Title: Ethyl beta-glucuronide

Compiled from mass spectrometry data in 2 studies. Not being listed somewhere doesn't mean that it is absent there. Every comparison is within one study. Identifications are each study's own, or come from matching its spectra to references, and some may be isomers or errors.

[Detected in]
- intestinal lumen (Homo sapiens) [1 study]
- stool (Homo sapiens) [1 study]
- urine (Homo sapiens) [1 study]